Title: Homo sapiens LAMTOR3, Ragulator complex protein LAMTOR3 (entries 1 to 254 of 763)

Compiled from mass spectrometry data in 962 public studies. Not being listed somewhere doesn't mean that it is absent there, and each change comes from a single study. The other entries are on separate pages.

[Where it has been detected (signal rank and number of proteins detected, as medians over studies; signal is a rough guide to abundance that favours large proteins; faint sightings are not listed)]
  hepatocyte-like cells: #170 of 3300 (1 study)
  microglia: #410 of 7200 (1 study)
  hepatic progenitor cells: #400 of 3400 (1 study)
  iPSC-derived microglia: #500 of 4800 (4 studies, 240 to 3700)
  TT cells: #690 of 8100 (1 study)
  limbal epithelial stem cells: #500 of 4100 (1 study)
  mature monocyte-derived dendritic cells: #530 of 3800 (1 study)
  tumor-associated macrophages: #620 of 4700 (2 studies, 380 to 850)
  iPSC-derived macrophages: #620 of 4500 (4 studies, 440 to 840)
  monocyte-derived mature dendritic cells: #580 of 3900 (1 study)
  leukemic stem/progenitor cells: #850 of 7800 (1 study)
  neutrophils: #600 of 3900 (2 studies, 320 to 890)
  peripheral blood leukocytes: #640 of 4100 (1 study)
  bronchial epithelial cells (Homo sapiens with Severe acute respiratory syndrome-related coronavirus): #760 of 5400 (1 study)
  lentoid bodies: #960 of 8700 (1 study)
  breast: #890 of 7300 (1 study)
  HMy2.C1R cells: #920 of 7700 (1 study)
  monocyte-derived mature dendritic cells (Homo sapiens with Human alphaherpesvirus 2): #660 of 3900 (1 study)
  AML blasts: #820 of 5800 (2 studies, 440 to 1200)
  mature monocyte-derived dendritic cells (Homo sapiens with human herpesvirus 2): #680 of 3800 (1 study)
  H4 cells: #780 of 5100 (1 study)
  germinal vesicle oocytes: #860 of 6000 (1 study)
  mature monocyte-derived dendritic cells (Homo sapiens with human herpesvirus 1): #680 of 3800 (1 study)
  NCI-H660 cells: #1100 of 9500 (1 study)
  circulating osteoprogenitor cells: #600 of 2900 (1 study)
  bronchial epithelial cells: #860 of 5500 (1 study)
  2-cell embryo: #910 of 6100 (1 study)
  mobilized peripheral blood CD34+ cells: #1100 of 8300 (1 study)
  monocyte-derived mature dendritic cells (Homo sapiens with Human alphaherpesvirus 1): #740 of 3900 (1 study)
  alveolar type 2 epithelial cells: #620 of 2600 (1 study)
  rectal cancer: #790 of 4000 (1 study)
  NUGC-4 cells: #610 of 2300 (1 study)
  adrenal medulla: #620 of 2400 (1 study)
  OV231 cells: #1100 of 7200 (1 study)
  glioblastoma cells: #1000 of 6400 (5 studies, 700 to 4100)
  pelvis bone marrow: #960 of 5500 (1 study)
  bone marrow: #810 of 3800 (2 studies, 540 to 1100)
  blood neutrophils: #820 of 3900 (8 studies, middle half 650 to 1100)
  adrenal gland: #1000 of 6300 (3 studies, 780 to 1300)
  aortic valve: #820 of 3800 (1 study)
  vertebra bone marrow: #980 of 5400 (1 study)
  organotypic epidermis: #1100 of 6700 (1 study)
  monocyte-derived macrophages: #910 of 4300 (9 studies, middle half 560 to 1300)
  cholangiocytes: #1200 of 7500 (1 study)
  bronchoalveolar lavage fluid: #960 of 4600 (1 study)
  temporal artery: #920 of 4200 (1 study)
  OVCAR-3 cells: #1300 of 8700 (2 studies, 1000 to 1600)
  MEG-01 cells: #1200 of 7300 (2 studies, 1000 to 1400)
  bronchial epithelial cells (Homo sapiens with Severe acute respiratory syndrome coronavirus 2): #1100 of 5400 (1 study)
  myoblasts (Homo sapiens with Zika virus): #840 of 3300 (1 study)
  exocrine pancreas: #1100 of 5800 (2 studies, 1100 to 1200)
  induced hepatocytes: #1100 of 5900 (1 study)
  endometrium: #930 of 4000 (1 study)
  H441 cells: #1300 of 7600 (3 studies, 1200 to 3400)
  T-REx-293 cells: #1400 of 8900 (1 study)
  LNCaP cells: #1200 of 6300 (5 studies, 660 to 1400)
  iPSC-derived endothelial cells: #1200 of 6700 (1 study)
  HT-29 cells: #1300 of 7500 (5 studies, 1100 to 3800)
  trigeminal ganglion: #730 of 2300 (1 study)
  OPM-2 cells: #1400 of 8100 (1 study)
  bile duct: #1000 of 4600 (1 study)
  myoblasts: #900 of 3400 (1 study)
  liver metastasis: #1300 of 7000 (1 study)
  substantia nigra: #1100 of 4800 (3 studies, 820 to 2800)
  macrophages: #970 of 3900 (1 study)
  Flp-In 293 cells: #1400 of 7700 (1 study)
  differentiated neural progenitor cells: #1200 of 5900 (1 study)
  N/TERT-1 keratinocytes: #1300 of 6900 (1 study)
  AGS cells: #1200 of 5300 (3 studies, 1100 to 2200)
  iPSC-derived midbrain dopaminergic neurons: #1300 of 6800 (2 studies, 1200 to 1500)
  adipose tissue mast cells: #880 of 3000 (1 study)
  LGG275 astrocytoma cells: #1200 of 5300 (1 study)
  CD34+ hematopoietic stem/progenitor cells: #1400 of 7000 (1 study)
  LP-1 cells: #1500 of 8100 (1 study)
  epidermis of skin equivalent: #1000 of 3700 (1 study)
  hepatic stellate cells: #1300 of 6400 (1 study)
  THP-1 macrophages: #1200 of 4800 (8 studies, middle half 820 to 1700)
  skin organoid epidermis: #1400 of 7100 (1 study)
  seminal plasma: #470 of 780 (1 study)
  COR-L24 cells: #1600 of 8500 (1 study)
  stratum corneum: #1000 of 3500 (1 study)
  sputum: #880 of 2600 (1 study)
  iPSC-derived cardiomyocytes: #1300 of 6100 (6 studies, 890 to 2000)
  occipital artery: #1100 of 4200 (1 study)
  platelets: #1000 of 3300 (6 studies, 600 to 2000)
  skin mast cells: #940 of 2900 (1 study)
  iPSC-derived dopaminergic neurons: #1600 of 8800 (1 study)
  left ventricle myocardium: #910 of 2700 (1 study)
  peripheral blood AML blasts: #1300 of 5500 (1 study)
  adipocytes: #1100 of 3700 (2 studies, 600 to 1600)
  meningioma: #820 of 2100 (1 study)
  HMC3 cells: #1600 of 8100 (2 studies, 1500 to 1700)
  MFM223 and MDA-MB-231 cells: #1500 of 6900 (1 study)
  melanoma tumor: #940 of 2700 (1 study)
  thyroid gland: #1200 of 4100 (2 studies, 870 to 1500)
  iPSC-derived cardiomyocyte differentiation culture: #1200 of 4400 (1 study)
  jejunal enteroids: #1500 of 6700 (1 study)
  skin fibroblasts: #1200 of 4500 (6 studies, 1000 to 3700)
  pancreatic ductal adenocarcinoma xenograft (Homo sapiens with Mus musculus): #980 of 2800 (1 study)
  iPSC-derived astrocytes: #1500 of 6800 (4 studies, 860 to 2800)
  pancreatic tumor: #1600 of 7600 (3 studies, 1400 to 3000)
  heart: #1200 of 4200 (3 studies, 1200 to 2200)
  fibroblasts: #1300 of 4700 (5 studies, 1200 to 5100)
  IMR-90 cells: #1600 of 7500 (1 study)
  patient-derived glioblastoma cells: #1200 of 4100 (1 study)
  T24 cells: #1500 of 6400 (2 studies, 1300 to 1800)
  teratoma: #1100 of 3400 (1 study)
  high-grade glioma: #1300 of 4600 (1 study)
  SCC-25 cells: #1100 of 3300 (1 study)
  BeWo b30 cells: #1200 of 4000 (1 study)
  intestinal epithelial cell monolayers: #1400 of 5500 (1 study)
  VCaP cells: #1500 of 6300 (2 studies, 1400 to 1700)
  HFF-1 cells (Homo sapiens with Monkeypox virus): #1100 of 3000 (1 study)
  right atrial appendage: #1200 of 3900 (1 study)
  coronary artery endothelial cells: #1200 of 3900 (4 studies, 920 to 2600)
  astrocytes: #1400 of 4800 (2 studies, 650 to 2000)
  blood outgrowth endothelial cells: #1800 of 8300 (1 study)
  stem cell-derived islets: #1400 of 4700 (1 study)
  SK-N-SH cells: #1100 of 3300 (1 study)
  glioblastoma tumor: #1100 of 3100 (1 study)
  kidney endothelial cells: #1800 of 8500 (1 study)
  cardiac endothelial cells: #1800 of 8400 (1 study)
  MCF10A cells: #1700 of 7200 (5 studies, 820 to 4100)
  diffuse intrinsic pontine glioma cells: #1000 of 2600 (1 study)
  bone marrow mesenchymal progenitor cells: #1200 of 3500 (1 study)
  intestinal organoid monolayers (Homo sapiens with microbial community): #1600 of 6300 (1 study)
  induced neurons: #1700 of 7000 (4 studies, 1500 to 2500)
  CD4+ T cells: #1800 of 7700 (2 studies, 1300 to 2300)
  skin tumor: #1700 of 6500 (1 study)
  epidermal keratinocytes: #1200 of 3400 (2 studies, 1100 to 1300)
  liver endothelial cells: #1900 of 8400 (1 study)
  colon cancer cells: #1600 of 6100 (1 study)
  MM.1S cells: #1600 of 5900 (7 studies, 880 to 5000)
  myospheres: #1000 of 2500 (1 study)
  monocyte-derived dendritic cells: #970 of 2100 (1 study)
  proximal tubular epithelial cells: #1700 of 6400 (1 study)
  HUVEC: #1800 of 7500 (4 studies, 1600 to 3600)
  MOLM-13 cells: #1600 of 5800 (3 studies, 1600 to 2900)
  pheochromocytoma cells: #1300 of 3600 (1 study)
  dermal fibroblasts: #1600 of 5700 (9 studies, middle half 1200 to 1800)
  SK-N-SH cells (Homo sapiens with West Nile virus): #1200 of 3200 (1 study)
  semen: #900 of 1800 (1 study)
  thyroid: #940 of 1900 (3 studies, 660 to 1100)
  RCC4 cells: #1700 of 6300 (1 study)
  pelvis: #1600 of 5400 (1 study)
  cerebellar cortex: #830 of 1500 (1 study)
  prostate: #1500 of 4700 (2 studies, 1400 to 1600)
  jejunal enterocytes: #1700 of 6200 (1 study)
  Capan-2 cells: #1500 of 4900 (1 study)
  PC-3 cells: #1800 of 7200 (6 studies, 1000 to 2900)
  SK-N-BE(2)-C cells: #1500 of 4700 (1 study)
  acute myeloid leukemia cells: #1400 of 4300 (1 study)
  jejunal mucosa: #1800 of 6400 (1 study)
  left atrium: #1600 of 5300 (1 study)
  lung endothelial cells: #2000 of 8500 (1 study)
  anterior lens capsule: #1600 of 5500 (1 study)
  N/TERT keratinocytes: #1500 of 4700 (1 study)
  skeletal muscle fibers: #1000 of 2100 (2 studies, 870 to 1200)
  granulosa cells: #1400 of 4200 (2 studies, 1200 to 1700)
  THP-1 cells (Homo sapiens with Mycobacterium marinum): #1200 of 3100 (1 study)
  ChiPS4 cells: #1400 of 3900 (1 study)
  medulla oblongata: #1200 of 2900 (1 study)
  right ventricle myocardium: #1200 of 2600 (1 study)
  HMEC-1 cells: #1300 of 3300 (1 study)
  tonsil: #1600 of 5000 (1 study)
  blastocyst: #1700 of 5800 (1 study)
  blood platelets: #990 of 1900 (3 studies, 730 to 2100)
  foreskin fibroblasts: #1200 of 3000 (3 studies, 670 to 3300)
  meninges: #1300 of 3100 (1 study)
  umbilical vein endothelial cells: #1700 of 5600 (4 studies, 1500 to 2200)
  amnion: #1100 of 2100 (1 study)
  A549-ACE2 cells (Homo sapiens with Severe acute respiratory syndrome-related coronavirus): #1700 of 5700 (1 study)
  1411H cells: #1000 of 2100 (1 study)
  colon goblet cells: #1900 of 6800 (1 study)
  U-87 MG cells: #2000 of 7400 (3 studies, 1800 to 2300)
  SK-OV-3 cells: #1600 of 4800 (3 studies, 1400 to 3100)
  left ventricle: #1700 of 5600 (4 studies, 1400 to 3200)
  surgical drain fluid: #960 of 1700 (1 study)
  neural progenitor cells: #2000 of 7500 (2 studies, 1100 to 2900)
  enteroids: #1900 of 6300 (1 study)
  cerebral organoids: #1800 of 6100 (6 studies, 1000 to 2600)
  skeletal muscle myotubes: #1400 of 3400 (2 studies, 810 to 1900)
  skull bone marrow: #1500 of 4300 (1 study)
  CD34+ bone marrow cells: #1500 of 4100 (1 study)
  AMO-1 cells: #1700 of 5300 (1 study)
  Mast97 cells: #2200 of 8700 (1 study)
  LS180 cells: #2400 of 11000 (1 study)
  dentate gyrus: #1600 of 4900 (1 study)
  placenta: #1100 of 2000 (2 studies, 940 to 1200)
  internal thoracic artery endothelial cells: #1300 of 3000 (1 study)
  MAST109 cells: #2200 of 8700 (1 study)
  adipose-derived stem cells: #1300 of 3100 (1 study)
  H460 cells: #1900 of 6500 (1 study)
  pluripotent stem cells: #1800 of 5600 (1 study)
  A375R cells: #1800 of 5600 (1 study)
  AML cells: #1800 of 5800 (4 studies, 1200 to 3100)
  myotubes: #1500 of 3700 (2 studies, 590 to 2300)
  peripheral blood leukemia cells: #1800 of 5600 (3 studies, 1300 to 2000)
  HEK293 Flp-In cells: #2200 of 8400 (1 study)
  HGEK-16 gingival keratinocytes (Homo sapiens with Aggregatibacter aphrophilus): #1400 of 3300 (1 study)
  HFF-1 cells: #1700 of 4700 (4 studies, 1200 to 1900)
  head and neck squamous cell carcinoma tumor: #2300 of 9200 (1 study)
  aortic smooth muscle cells: #1800 of 5300 (1 study)
  brain endothelial cells: #2300 of 8500 (1 study)
  HGEK-16 gingival keratinocytes (Homo sapiens with Aggregatibacter actinomycetemcomitans): #1400 of 3300 (1 study)
  brown adipocytes: #1400 of 3100 (1 study)
  Flp-In T-REx 293 cells: #2200 of 8300 (1 study)
  LUHMES cells: #1700 of 4700 (2 studies, 1400 to 1900)
  skin-derived mast cells: #1600 of 4100 (1 study)
  interventricular septum: #1800 of 5400 (1 study)
  BLM cells: #2200 of 7700 (1 study)
  KCNR cells: #2300 of 8700 (1 study)
  brain: #1800 of 5100 (3 studies, 770 to 2300)
  chronic lymphocytic leukemia cells: #1500 of 3800 (3 studies, 960 to 1800)
  peripheral blood mononuclear cells: #1900 of 6100 (4 studies, 720 to 2500)
  monocytes (Homo sapiens with Zika virus): #1300 of 2800 (1 study)
  SW1463 cells: #2300 of 8600 (1 study)
  SK-MEL-239 cells: #1700 of 4700 (1 study)
  kidney organoids: #1600 of 3800 (2 studies, 1500 to 1600)
  aortic endothelial cells: #2300 of 8600 (1 study)
  skeletal muscle: #1200 of 2400 (5 studies, 970 to 1600)
  SK-N-SH cells (Homo sapiens with Japanese encephalitis virus): #1400 of 3200 (1 study)
  CuFi-5 cells: #1500 of 3700 (1 study)
  endothelial colony forming cells: #2300 of 8300 (1 study)
  cardiac fibroblasts: #1400 of 3200 (2 studies, 1100 to 1700)
  pancreas: #2000 of 6300 (2 studies, 1000 to 3000)
  HPNE cells: #1800 of 4900 (1 study)
  HEK293A cells: #1700 of 4400 (1 study)
  HGEK-16 gingival keratinocytes: #1400 of 3100 (1 study)
  carotid atherosclerotic plaque: #1700 of 4400 (1 study)
  SH-SY5Y cells: #2200 of 7100 (15 studies, middle half 1700 to 2800)
  myocardium: #2000 of 6000 (1 study)
  JHOC-5 cells: #2100 of 6900 (2 studies, 1300 to 3000)
  subcutaneous adipose tissue: #1800 of 4800 (2 studies, 1600 to 2000)
  AC16 cells: #2100 of 6500 (2 studies, 1600 to 2500)
  HPAF-II cells: #1500 of 3400 (2 studies, 1100 to 1900)
  HFE145 cells: #1300 of 2400 (1 study)
  T47D cells: #1700 of 4300 (6 studies, 610 to 2900)
  BE(2)-C cells: #1900 of 5400 (2 studies, 1800 to 2000)
  H1944 cells: #1300 of 2700 (1 study)
  prostate cancer organoids: #2200 of 7100 (1 study)
  MKN45 cells: #1300 of 2400 (1 study)
  A2780 cells: #2100 of 6100 (4 studies, 1400 to 2600)
  bone marrow mesenchymal stromal cells: #1800 of 4800 (2 studies, 1400 to 2200)
  JeKo-1 cells: #2000 of 5500 (1 study)
  A431 cells: #2400 of 7900 (3 studies, 2300 to 2900)
  WI-38 cells: #1300 of 2500 (1 study)
  HCA2 fibroblasts: #1200 of 2000 (1 study)
  heart left ventricle: #2200 of 6800 (2 studies, 2100 to 2300)
  HAP1 cells: #2200 of 7100 (9 studies, middle half 1400 to 2900)
  parietal cortex: #1600 of 3700 (1 study)
  HaCaT cells: #2100 of 6200 (4 studies, 990 to 3600)
  kidney: #1500 of 3200 (5 studies, 1000 to 2200)
  THP-1 cells: #1900 of 4800 (12 studies, middle half 1400 to 2300)